## Rabepk, Rab9 effector protein with kelch motifs, Mus musculus

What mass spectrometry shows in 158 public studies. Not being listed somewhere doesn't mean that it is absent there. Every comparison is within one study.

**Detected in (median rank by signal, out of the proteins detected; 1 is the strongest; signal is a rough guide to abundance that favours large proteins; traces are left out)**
* primary myoblasts	rank 310 of 6000 (1 study)
* bone marrow	rank 1600 of 6200 (1 study)
* Hepa 1-6 cells	rank 2000 of 6100 (2 studies, 1400 to 2600)
* round spermatids	rank 2200 of 6100 (2 studies, 1800 to 2500)
* small cell lung cancer cells	rank 2100 of 5700 (1 study)
* BV-2 cells	rank 2400 of 7100 (2 studies, 1300 to 3500)
* CGR8 cells	rank 2300 of 6000 (1 study)
* gonadal adipose tissue	rank 2400 of 6400 (1 study)
* testis	rank 2400 of 5200 (7 studies, 1900 to 5700)
* natural killer cells	rank 2300 of 4600 (1 study)
* cortex	rank 3000 of 6700 (1 study)
* blood progenitor cells	rank 3400 of 8300 (1 study)
* Hoxb8 progenitor cells	rank 2600 of 4800 (1 study)
* MH22a cells	rank 3100 of 6300 (1 study)
* lung	rank 3200 of 7000 (3 studies, 3200 to 4400)
* cytotoxic T cells	rank 3200 of 6700 (4 studies, 1900 to 4100)
* large intestine	rank 3300 of 7300 (1 study)
* activated splenocytes	rank 2800 of 5000 (1 study)
* pericytes	rank 2800 of 5000 (1 study)
* hippocampus	rank 3100 of 6100 (8 studies, middle half 2700 to 4000)
* thymus	rank 2400 of 3500 (1 study)
* calvarial osteoblasts	rank 2800 of 4800 (1 study)
* Ba/F3 cells	rank 3000 of 5300 (2 studies, 2100 to 3900)
* LM3 cells	rank 3100 of 5800 (1 study)
* embryonic fibroblasts	rank 3400 of 6700 (14 studies, middle half 2900 to 4500)
* cerebellum	rank 3400 of 6500 (2 studies, 2900 to 3900)
* subcutaneous white adipose tissue	rank 3600 of 7100 (2 studies, 2600 to 4500)
* dentate gyrus	rank 3000 of 4700 (1 study)
* nucleus accumbens	rank 3200 of 5400 (1 study)
* pluripotent stem cells	rank 3700 of 7000 (1 study)
* epididymal white adipose tissue	rank 3400 of 6200 (3 studies, 3000 to 3800)
* cancer-associated fibroblasts	rank 3300 of 5500 (1 study)
* CD4+ T cells	rank 3600 of 6600 (6 studies, 2200 to 4900)
* Th2 cells	rank 3800 of 7200 (2 studies, 3800 to 3900)
* B cells	rank 3900 of 7500 (1 study)
* pancreatic epithelial cells	rank 3400 of 5400 (1 study)
* liver	rank 4100 of 7900 (3 studies, 3700 to 5100)
* spermatogonia	rank 4000 of 7300 (1 study)
* astrocytes	rank 3900 of 6800 (2 studies, 3400 to 4300)
* CD8+ T cells	rank 3900 of 6900 (8 studies, middle half 3300 to 4400)
* retina	rank 4100 of 7500 (2 studies, 2900 to 5300)
* brain	rank 4000 of 7200 (12 studies, middle half 2800 to 4600)
* gastruloids	rank 3600 of 5500 (1 study)
* lymph node T cells	rank 4100 of 7000 (1 study)
* embryonic stem cells	rank 4100 of 7200 (5 studies, 3300 to 4800)
* skin fibroblasts	rank 3600 of 5400 (1 study)
* primary neurons	rank 4800 of 9200 (1 study)
* glomerulus	rank 4000 of 6300 (1 study)
* pancreatic cancer cells	rank 4200 of 7100 (1 study)
* kidney	rank 4100 of 6700 (5 studies, 3000 to 4800)
* N9 microglia	rank 4000 of 6300 (1 study)
* cortical astrocytes	rank 4100 of 6500 (1 study)
* LLC cells	rank 3800 of 5500 (1 study)
* hypothalamus	rank 4200 of 6700 (4 studies, 3400 to 4400)
* NIH-3T3 cells	rank 4200 of 6800 (1 study)
* cerebral cortex	rank 4200 of 6800 (3 studies, 3200 to 4700)
* AML cells	rank 3900 of 5600 (1 study)
* IMG microglial cells	rank 4600 of 7700 (2 studies, 3900 to 5200)
* C2C12 cells	rank 4000 of 6100 (2 studies, 3200 to 4900)
* hepatoma cells	rank 4800 of 8600 (1 study)
* immortalized bone marrow-derived macrophages	rank 4100 of 6300 (1 study)
* activated B cells	rank 4600 of 7800 (2 studies, 4300 to 4900)
* RAW264.7 cells	rank 4100 of 6200 (1 study)
* thalamus	rank 4900 of 8800 (1 study)
* spermatocytes	rank 4400 of 7000 (1 study)
* cortical neurons	rank 4400 of 6900 (1 study)
* prefrontal cortex	rank 4300 of 6400 (1 study)
* anterior presomitic mesoderm	rank 4700 of 7500 (1 study)
* embryo head	rank 4600 of 7400 (1 study)
* muscle stem cells	rank 4600 of 6900 (1 study)
* posterior presomitic mesoderm	rank 4800 of 7400 (1 study)
* spleen	rank 5000 of 7500 (7 studies, 1800 to 5700)
* ML-1 cells	rank 4800 of 7000 (1 study)
* somites	rank 5100 of 7500 (1 study)
* podocytes	rank 5100 of 7400 (1 study)
* striatum	rank 5400 of 8300 (2 studies, 5200 to 5500)
* bone marrow-derived macrophages	rank 5300 of 7800 (1 study)
* ovary	rank 5300 of 7900 (1 study)
* MIN6 cells	rank 5600 of 8300 (1 study)
* glomeruli	rank 6100 of 9700 (1 study)
* subcutaneous adipose tissue	rank 5800 of 8700 (1 study)
* visceral adipose tissue	rank 5900 of 8700 (1 study)

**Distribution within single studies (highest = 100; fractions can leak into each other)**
* BV-2 cells 100, cultured microglia 18, microglia 3
* dorsal spinal cord 100, sciatic nerve 35, paw skin 32, dorsal root ganglion 26
* fractions of neural stem cells: cytosol 100, whole 40

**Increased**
* primary B cells from mouse lymph nodes, activated in culture; LPS + IL-4 stimulation vs naive: 2.7x (n=3)
* CD19+ B cells sorted from lymph nodes of adult C57BL/6 mice; LPS and IL-4 (24 h) vs naive: 3.4x (n=3)
* splenic CD23+ B cells from mice, purified and stimulated in vitro; TLR9 ligand added vs none, in wild-type B cells stimulated with anti-IgM and anti-CD40: 1.3x (n=4)
* splenic CD23+ B cells from mice, purified and stimulated in vitro; TLR9 ligand added vs none, in Rock1 knockout B cells stimulated with anti-IgM and anti-CD40: 1.3x (n=4)
* B cells purified from lymph nodes of adult C57BL/6 mice; anti-CD40 (40 h) vs naive: 2x (n=3)
* B cells purified from lymph nodes of adult C57BL/6 mice; anti-CD40 + IL-4 (40 h) vs naive: 2.1x (n=3)
* B cells purified from lymph nodes of adult C57BL/6 mice; anti-IgM + anti-CD40 (40 h) vs naive: 2.6x (n=3)
* B cells purified from lymph nodes of adult C57BL/6 mice; anti-IgM + anti-CD40 + IL-4 (40 h) vs naive: 2.1x (n=3)
* B cells purified from lymph nodes of adult C57BL/6 mice; anti-IgM + IL-4 (40 h) vs naive: 1.8x (n=3)
* mouse embryonic fibroblasts and early iPSC colonies during reprogramming with Yamanaka factors; day 3 vs day 0 of reprogramming, CYLD-deficient: 1.9x (n=3)
* livers of adult female mice after 24 h fasting; hepatocyte Tsc1 knockout vs wild type: 1.5x (n=4)
* livers of adult female mice after 24 h fasting; hepatocyte Tsc1 knockout with RagA GTP vs wild type: 2.6x (n=4)
* cytoplasmic fraction of livers from 3-month-old C57BL/6 mice; hepatocyte-specific Atg7 knockout vs control: 5x
* lung of adult C57BL/6J mice; bleomycin (21 days) vs PBS, in wild type: 1.3x (n=3)

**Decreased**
* membrane fraction of bone marrow cells from INR leukemic mice co-cultured with bone marrow endothelial cells; Compound 27 Elovl1 inhibitor (7 days) vs vehicle: 1.7x (n=3)
* mouse embryonic fibroblasts and early iPSC colonies during reprogramming with Yamanaka factors; CYLD-deficient vs wild-type, day 3 of reprogramming: 1.6x (n=3)
* mouse embryonic fibroblasts and early iPSC colonies during reprogramming with Yamanaka factors; CYLD-deficient vs wild-type, day 4 of reprogramming: 1.7x (n=3)
* mouse Hepa1-6 hepatoma cells; 6-AN/Cys@ZIF-8 (24 h) vs untreated: 4.3x (n=4)
* neutrophils differentiated from mouse Hoxb8 cells for 4 days vs mouse Hoxb8 cell-derived progenitors, before differentiation; day 4 neutrophils vs day 0 progenitors, control cells: quantified only in d0 control (n=3)
* kidney of C57BL/6J mice; 4 weeks vs 1 week of age: 1.7x (n=10)
* mouse MH22a hepatoma cells; tirapazamine-resistant subline (kept in 5 µM tirapazamine) vs parental line: 1.8x (n=3)
* murine T cells; hypoxia vs normoxia, wild type: 1.7x (n=4)
* testis of 11-month-old male mice; human aromatase overexpression (AROM+) vs wild type: 1.7x (n=3)
* testes of adult mice; Mov10l1 conditional knockout vs littermate control: 3.7x (n=5)
* testis of six-week-old male C57 mice; NHWD870 (4 mg/kg, 3 weeks) vs untreated: 1.6x (n=3)

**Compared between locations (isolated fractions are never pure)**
* Mus musculus; dorsal spinal cord vs dorsal root ganglia: 3.8x higher (n=6)
* mouse neural stem cells; nucleus vs cytosol: quantified only in cytosol (n=4)

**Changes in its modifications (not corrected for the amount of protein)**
* S317 phosphorylation (Q8VCH5): ULK1/ULK2 double knockout mouse embryonic fibroblasts; HBSS starvation (1 h) vs fed DMEM, in ULK1-re-expressing cells: 1.7x higher (n=5)